# Whole-cell proteome of a second monensin-selected Staphylococcus aureus USA300 JE2 mutant versus the susceptible parent (1 to 192 of 771)

Resistant mutants of the S. aureus strain USA300 JE2 arose on plates containing the ionophore monensin, an antibacterial feed additive that collapses sodium and potassium gradients. This mutant's proteome was compared with that of the unselected parent grown alongside it in Mueller-Hinton broth. The study links monensin resistance to mutations in transcriptional regulators and to increased purine synthesis.

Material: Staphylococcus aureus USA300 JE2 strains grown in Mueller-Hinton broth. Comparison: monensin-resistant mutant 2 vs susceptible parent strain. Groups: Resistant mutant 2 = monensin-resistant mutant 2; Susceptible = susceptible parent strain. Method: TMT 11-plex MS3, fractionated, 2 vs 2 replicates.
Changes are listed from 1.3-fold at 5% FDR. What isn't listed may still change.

Of 1664 proteins tested, 355 were higher and 416 lower in “Resistant mutant 2” than in “Susceptible”.

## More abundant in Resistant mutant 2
• pflA – Pyruvate formate-lyase-activating enzyme: 13-fold, 2/2 agree
• SAOUHSC_02820 – ABC transporter domain-containing protein: 12-fold, 2/2 agree
• sodM – Superoxide dismutase [Mn/Fe] 2: 12-fold, 2/2 agree
• queH – Epoxyqueuosine reductase QueH: 5.2-fold, 2/2 agree
• sbnA – N-(2-amino-2-carboxyethyl)-L-glutamate synthase: 5.2-fold, 2/2 agree
• purA – Adenylosuccinate synthetase: 5-fold, 2/2 agree
• SAOUHSC_00178 – Maltose ABC transporter, permease protein: 4.6-fold, 2/2 agree
• SAOUHSC_00176 – Maltodextrin-binding protein: 4.5-fold, 2/2 agree
• SAOUHSC_00175 – Multiple sugar-binding transport ATP-binding protein, putative: 4.2-fold, 2/2 agree
• SAOUHSC_00074 – Periplasmic binding protein, putative: 4-fold, 2/2 agree
• SAOUHSC_00818 – Micrococcal nuclease: 3.9-fold, 2/2 agree
• SAOUHSC_00294 – Na+/proline symporter: 3.9-fold, 2/2 agree
• SAOUHSC_00179 – GFO_IDH_MocA domain-containing protein: 3.8-fold, 2/2 agree
• guaC – GMP reductase: 3.7-fold, 2/2 agree
• SAOUHSC_02645 – Uncharacterized HTH-type transcriptional regulator SAOUHSC_02645: 3.7-fold, 2/2 agree
• SAOUHSC_02682 – uroporphyrinogen-III C-methyltransferase: 3.7-fold, 2/2 agree
• cntA – Metal-staphylopine-binding protein CntA: 3.6-fold, 2/2 agree
• SAOUHSC_01918 – Excalibur domain-containing protein: 3.6-fold, 2/2 agree
• SAOUHSC_00897 – GP-PDE domain-containing protein: 3.4-fold, 2/2 agree
• SAOUHSC_00437 – Uncharacterized protein: 3.3-fold, 2/2 agree
• SAOUHSC_00180 – Gfo/Idh/MocA family oxidoreductase: 3.3-fold, 2/2 agree
• SAOUHSC_02400 – PTS system mannitol-specific EIICB component: 3.1-fold, 2/2 agree
• SAOUHSC_02815 – MFS domain-containing protein: 3.1-fold, 2/2 agree
• sspP – Staphopain A: 3.1-fold, 2/2 agree
• SAOUHSC_02597 – PTS system component, putative: 3.1-fold, 2/2 agree
• ndk – Nucleoside diphosphate kinase: 3-fold, 2/2 agree
• sbnB – N-((2S)-2-amino-2-carboxyethyl)-L-glutamate dehydrogenase: 3-fold, 2/2 agree
• SAOUHSC_00555 – Hydrolase, haloacid dehalogenase-like: 2.9-fold, 2/2 agree
• purS – Phosphoribosylformylglycinamidine synthase subunit PurS: 2.8-fold, 2/2 agree
• rot – HTH-type transcriptional regulator rot: 2.7-fold, 2/2 agree
• SAOUHSC_02129 – Staphostatin_A domain-containing protein: 2.7-fold, 2/2 agree
• SAOUHSC_02683 – Assimilatory nitrite reductase: 2.7-fold, 2/2 agree
• nanA – N-acetylneuraminate lyase: 2.6-fold, 2/2 agree
• purH – Bifunctional purine biosynthesis protein PurH: 2.6-fold, 2/2 agree
• ald2 – Alanine dehydrogenase 2: 2.6-fold, 2/2 agree
• SAOUHSC_00200 – Membrane protein, putative: 2.6-fold, 2/2 agree
• arcC1 – Carbamate kinase 1: 2.6-fold, 2/2 agree
• purQ – Phosphoribosylformylglycinamidine synthase subunit PurQ: 2.6-fold, 2/2 agree
• purC – Phosphoribosylaminoimidazole-succinocarboxamide synthase: 2.5-fold, 2/2 agree
• purL – Phosphoribosylformylglycinamidine synthase subunit PurL: 2.5-fold, 2/2 agree
• purE – N5-carboxyaminoimidazole ribonucleotide mutase: 2.5-fold, 2/2 agree
• purF – Amidophosphoribosyltransferase: 2.5-fold, 2/2 agree
• SAOUHSC_00637 – ABC transporter domain-containing protein: 2.5-fold, 2/2 agree
• SAOUHSC_00658 – Phosphoenolpyruvate--glycerone phosphotransferase: 2.5-fold, 2/2 agree
• sbi – Immunoglobulin-binding protein Sbi: 2.4-fold, 2/2 agree
• mnhD1 – Na(+)/H(+) antiporter subunit D1: 2.4-fold, 2/2 agree
• SAOUHSC_01979 – HTH cro/C1-type domain-containing protein: 2.4-fold, 2/2 agree
• purK – N5-carboxyaminoimidazole ribonucleotide synthase: 2.4-fold, 2/2 agree
• purN – Phosphoribosylglycinamide formyltransferase: 2.4-fold, 2/2 agree
• mnhA1 – Na(+)/H(+) antiporter subunit A1: 2.4-fold, 2/2 agree
• sarR – HTH-type transcriptional regulator SarR: 2.4-fold, 2/2 agree
• prsA – Foldase protein PrsA: 2.4-fold, 2/2 agree
• ptsG – PTS system glucose-specific EIICBA component: 2.3-fold, 2/2 agree
• SAOUHSC_02806 – Gluconate permease, putative: 2.3-fold, 2/2 agree
• uppP – Undecaprenyl-diphosphatase: 2.3-fold, 2/2 agree
• sbnE – L-2,3-diaminopropanoate--citrate ligase: 2.3-fold, 2/2 agree
• SAOUHSC_01601 – Alpha-amylase: 2.3-fold, 2/2 agree
• pdp – Pyrimidine-nucleoside phosphorylase: 2.3-fold, 2/2 agree
• SAOUHSC_02836 – N-acetyltransferase domain-containing protein: 2.3-fold, 2/2 agree
• SAOUHSC_02681 – Nitrate reductase (quinone): 2.3-fold, 2/2 agree
• SAOUHSC_02943 – Citrate transporter, putative: 2.2-fold, 2/2 agree
• mnhF1 – Na(+)/H(+) antiporter subunit F1: 2.2-fold, 2/2 agree
• purM – Phosphoribosylformylglycinamidine cyclo-ligase: 2.2-fold, 2/2 agree
• SAOUHSC_02276 – MutS domain V protein: 2.2-fold, 2/2 agree
• purD – Phosphoribosylamine--glycine ligase: 2.2-fold, 2/2 agree
• rocA – 1-pyrroline-5-carboxylate dehydrogenase: 2.2-fold, 2/2 agree
• tarK – Teichoic acid ribitol-phosphate polymerase TarK: 2.2-fold, 2/2 agree
• SAOUHSC_00191 – Staphylococcal complement inhibitor: 2.2-fold, 2/2 agree
• SAOUHSC_00246 – Drug transporter, putative: 2.1-fold, 2/2 agree
• SAOUHSC_01884 – Proline dehydrogenase: 2.1-fold, 2/2 agree
• SAOUHSC_02769 – D-histidine (S)-2-aminobutanoyltransferase CntL: 2.1-fold, 2/2 agree
• SAOUHSC_00039 – tRNA-dihydrouridine synthase: 2.1-fold, 2/2 agree
• pyrF – Orotidine 5'-phosphate decarboxylase: 2.1-fold, 2/2 agree
• fhs – Formate--tetrahydrofolate ligase: 2-fold, 2/2 agree
• ldh2 – L-lactate dehydrogenase 2: 2-fold, 2/2 agree
• sarT – HTH-type transcriptional regulator SarT: 2-fold, 2/2 agree
• trhO – tRNA uridine(34) hydroxylase: 2-fold, 2/2 agree
• SAOUHSC_02808 – Gluconate kinase: 2-fold, 2/2 agree
• SAOUHSC_03041 – Uncharacterized protein: 2-fold, 2/2 agree
• isdA – Iron-regulated surface determinant protein A: 2-fold, 2/2 agree
• hisS – Histidine--tRNA ligase: 2-fold, 2/2 agree
• SAOUHSC_01802 – Citrate synthase (unknown stereospecificity): 2-fold, 2/2 agree
• SAOUHSC_02975 – PTS system, fructose-specific IIABC component, putative: 1.9-fold, 2/2 agree
• sbnF – 2-[(L-alanin-3-ylcarbamoyl)methyl]-3-(2-aminoethylcarbamoyl)-2-hydroxypropanoate synthase: 1.9-fold, 2/2 agree
• ribBA – Riboflavin biosynthesis protein RibBA: 1.9-fold, 2/2 agree
• mgrA – HTH-type transcriptional regulator MgrA: 1.9-fold, 2/2 agree
• aspS – Aspartate--tRNA ligase: 1.9-fold, 2/2 agree
• SAOUHSC_00749 – Fe/B12 periplasmic-binding domain-containing protein: 1.9-fold, 2/2 agree
• SAOUHSC_00875 – Pyr_redox_2 domain-containing protein: 1.9-fold, 2/2 agree
• mqo – Probable malate:quinone oxidoreductase: 1.9-fold, 2/2 agree
• SAOUHSC_02976 – Mannose-6-phosphate isomerase: 1.9-fold, 2/2 agree
• copZ – Copper chaperone CopZ: 1.9-fold, 2/2 agree
• SAOUHSC_00417 – Hydrolase_4 domain-containing protein: 1.9-fold, 2/2 agree
• SAOUHSC_01901 – Transaldolase: 1.8-fold, 2/2 agree
• SAOUHSC_01311 – ABC transporter, ATP-binding protein, putative: 1.8-fold, 2/2 agree
• SAOUHSC_00153 – Indolepyruvate decarboxylase, putative: 1.8-fold, 2/2 agree

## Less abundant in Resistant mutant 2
• SAOUHSC_01729 – Uncharacterized protein: 17-fold, 2/2 agree
• SAOUHSC_02753 – Membrane protein, putative: 17-fold, 2/2 agree
• SAOUHSC_02812 – DUF2188 domain-containing protein: 16-fold, 2/2 agree
• asp23 – Alkaline shock protein 23: 16-fold, 2/2 agree
• SAOUHSC_02604 – SDR family oxidoreductase: 15-fold, 2/2 agree
• SAOUHSC_02443 – Alkaline shock response membrane anchor protein AmaP: 14-fold, 2/2 agree
• SAOUHSC_00961 – Competence protein ComK: 13-fold, 2/2 agree
• SAOUHSC_03028 – DinB-like domain-containing protein: 13-fold, 2/2 agree
• SAOUHSC_00356 – PepSY domain-containing protein: 12-fold, 2/2 agree
• SAOUHSC_01730 – UPF0337 protein SAOUHSC_01730: 11-fold, 2/2 agree
• SAOUHSC_00119 – Capsular polysaccharide synthesis enzyme Cap8F: 11-fold, 2/2 agree
• SAOUHSC_02774 – CMD domain-containing protein: 10-fold, 2/2 agree
• SAOUHSC_00619 – AB hydrolase-1 domain-containing protein: 8.8-fold, 2/2 agree
• clfA – Clumping factor A: 8.7-fold, 2/2 agree
• SAOUHSC_02387 – NAD(P)-bd_dom domain-containing protein: 8.6-fold, 2/2 agree
• SAOUHSC_00115 – Non-specific protein-tyrosine kinase: 8.1-fold, 2/2 agree
• SAOUHSC_02900 – Uncharacterized hydrolase SAOUHSC_02900: 8-fold, 2/2 agree
• SAOUHSC_00126 – Capsular polysaccharide biosynthesis protein Cap8M: 7.8-fold, 2/2 agree
• SAOUHSC_02994 – DoxX family protein: 7.7-fold, 2/2 agree
• SAOUHSC_01024 – Uncharacterized protein: 7.7-fold, 2/2 agree
• SAOUHSC_00116 – Tyrosine-protein phosphatase: 7.3-fold, 2/2 agree
• SAOUHSC_00736 – Putative lipid kinase SAOUHSC_00736: 7.2-fold, 2/2 agree
• ureC – Urease subunit alpha: 7.1-fold, 2/2 agree
• kdpB – Potassium-transporting ATPase ATP-binding subunit: 7.1-fold, 2/2 agree
• crtN – 4,4'-diapophytoene desaturase (4,4'-diaponeurosporene-forming): 7-fold, 2/2 agree
• SAOUHSC_00114 – Capsular polysaccharide biosynthesis protein, putative: 6.8-fold, 2/2 agree
• crtM – 4,4'-diapophytoene synthase: 6.8-fold, 2/2 agree
• SAOUHSC_02936 – Lactamase_B domain-containing protein: 6.4-fold, 2/2 agree
• SAOUHSC_00057 – M20_dimer domain-containing protein: 6.4-fold, 2/2 agree
• SAOUHSC_00831 – Organic hydroperoxide resistance protein-like: 6.4-fold, 2/2 agree
• kdpC – Potassium-transporting ATPase KdpC subunit: 6.4-fold, 2/2 agree
• SAOUHSC_01919 – DUF4352 domain-containing protein: 6.2-fold, 2/2 agree
• SAOUHSC_00128 – Cap5O protein/UDP-N-acetyl-D-mannosaminuronic acid dehydrogenase: 6.2-fold, 2/2 agree
• SAOUHSC_00197 – Glutaryl-CoA dehydrogenase: 6.1-fold, 2/2 agree
• SAOUHSC_00120 – UDP-N-acetylglucosamine 2-epimerase: 6.1-fold, 2/2 agree
• SAOUHSC_02754 – ABC transporter, ATP-binding protein, putative: 5.8-fold, 2/2 agree
• crtP – 4,4'-diaponeurosporene oxygenase: 5.8-fold, 2/2 agree
• SAOUHSC_01869 – YtxH domain-containing protein: 5.6-fold, 2/2 agree
• kdpA – Potassium-transporting ATPase potassium-binding subunit: 5.5-fold, 2/2 agree
• asnS – Asparagine--tRNA ligase: 5.4-fold, 2/2 agree
• SAOUHSC_00121 – Capsular polysaccharide synthesis enzyme O-acetyl transferase Cap5H, putative: 5.2-fold, 2/2 agree
• SAOUHSC_00287 – ABC transporter, ATP-binding protein, putative: 5.1-fold, 2/2 agree
• SAOUHSC_02013 – Uncharacterized protein SAOUHSC_02013: 5.1-fold, 2/2 agree
• SAOUHSC_00285 – Putative hemin transport system permease protein HrtB: 5.1-fold, 2/2 agree
• asd – Aspartate-semialdehyde dehydrogenase: 4.8-fold, 2/2 agree
• SAOUHSC_01027 – DUF697 domain-containing protein: 4.8-fold, 2/2 agree
• metN2 – Methionine import ATP-binding protein MetN 2: 4.8-fold, 2/2 agree
• SAOUHSC_02097 – YihY/virulence factor BrkB family protein: 4.7-fold, 2/2 agree
• asp3 – Accessory Sec system protein Asp3: 4.7-fold, 2/2 agree
• SAOUHSC_00844 – Lipoprotein: 4.6-fold, 2/2 agree
• nikA – Nickel-binding protein NikA: 4.6-fold, 2/2 agree
• dapA – 4-hydroxy-tetrahydrodipicolinate synthase: 4.6-fold, 2/2 agree
• ureG – Urease accessory protein UreG: 4.5-fold, 2/2 agree
• SAOUHSC_02810 – HTH merR-type domain-containing protein: 4.5-fold, 2/2 agree
• SAOUHSC_00118 – Capsular polysaccharide biosynthesis protein Cap5E, putative: 4.5-fold, 2/2 agree
• SAOUHSC_02665 – Putative_PNPOx domain-containing protein: 4.4-fold, 2/2 agree
• ureF – Urease accessory protein UreF: 4.4-fold, 2/2 agree
• SAOUHSC_00134 – Uncharacterized protein: 4.3-fold, 2/2 agree
• SAOUHSC_00125 – Cap5L protein/glycosyltransferase, putative: 4.3-fold, 2/2 agree
• SAOUHSC_00569 – APC family permease: 4.3-fold, 2/2 agree
• nikD – Nickel import system ATP-binding protein NikD: 4.2-fold, 2/2 agree
• SAOUHSC_00196 – 6-phosphogluconate dehydrogenase, decarboxylating: 4.2-fold, 2/2 agree
• SAOUHSC_00129 – UDP-N-acetylglucosamine 2-epimerase: 4.2-fold, 2/2 agree
• SAOUHSC_02138 – Pectate_lyase_3 domain-containing protein: 4.1-fold, 2/2 agree
• SAOUHSC_02908 – Probable ketoamine kinase SAOUHSC_02908: 4-fold, 2/2 agree
• SAOUHSC_00845 – UPF0337 protein SAOUHSC_00845: 4-fold, 2/2 agree
• ureE – Urease accessory protein UreE: 3.9-fold, 2/2 agree
• SAOUHSC_00145 – ACPS domain-containing protein: 3.8-fold, 2/2 agree
• SAOUHSC_00195 – Acetoacetyl-CoA thiolase: 3.8-fold, 2/2 agree
• spoVG – Putative septation protein SpoVG: 3.7-fold, 2/2 agree
• SAOUHSC_02751 – Carboxylic ester hydrolase: 3.7-fold, 2/2 agree
• SAOUHSC_02849 – Pyruvate oxidase, putative: 3.6-fold, 2/2 agree
• clpL – ATP-dependent Clp protease ATP-binding subunit ClpL: 3.6-fold, 2/2 agree
• SAOUHSC_02744 – Amino acid ABC transporter, ATP-binding protein, putative: 3.6-fold, 2/2 agree
• SAOUHSC_00122 – Capsular polysaccharide biosynthesis protein Cap5I, putative: 3.6-fold, 2/2 agree
• SAOUHSC_02282 – Acetolactate synthase: 3.6-fold, 2/2 agree
• SAOUHSC_01319 – Aspartokinase: 3.6-fold, 2/2 agree
• asp1 – Accessory Sec system protein Asp1: 3.5-fold, 2/2 agree
• sraP – Serine-rich adhesin for platelets: 3.4-fold, 2/2 agree
• SAOUHSC_02320 – Uncharacterized protein: 3.3-fold, 2/2 agree
• ilvC – Ketol-acid reductoisomerase (NADP(+)): 3.3-fold, 2/2 agree
• SAOUHSC_02899 – Amidohydro-rel domain-containing protein: 3.3-fold, 2/2 agree
• SAOUHSC_00123 – Capsular polysaccharide biosynthesis protein Cap5J, putative: 3.3-fold, 2/2 agree
• thrB – Homoserine kinase: 3.3-fold, 2/2 agree
• pstS – Phosphate-binding protein PstS: 3.3-fold, 2/2 agree
• essE – Type VII secretion system protein EsaE: 3.3-fold, 2/2 agree
• lacD – Tagatose 1,6-diphosphate aldolase: 3.2-fold, 2/2 agree
• SAOUHSC_00309 – 3Beta_HSD domain-containing protein: 3.2-fold, 2/2 agree
• fnbA – Fibronectin-binding protein A: 3.2-fold, 2/2 agree
• ureB – Urease subunit beta: 3.2-fold, 2/2 agree
• SAOUHSC_01854 – Maebl: 3.2-fold, 2/2 agree
• SAOUHSC_02309 – YdbS-like PH domain-containing protein: 3.1-fold, 2/2 agree
• SAOUHSC_01321 – Threonine synthase: 3.1-fold, 2/2 agree
• ilvD – Dihydroxy-acid dehydratase: 3.1-fold, 2/2 agree
• SAOUHSC_00144 – Acyl-CoA synthetase: 3.1-fold, 2/2 agree
• kdpE – Transcriptional regulatory protein KdpE: 3-fold, 2/2 agree

Strongly decreased proteins include classic members of the sigma B stress regulon, such as Asp23, the staphyloxanthin enzymes CrtM and CrtN, and several capsule synthesis enzymes. Among the increases are maltose and maltodextrin transporters, staphyloferrin B synthesis enzymes (SbnA, SbnB) and pyruvate formate-lyase activase. Purine synthesis enzymes such as PurA and PurS are also raised.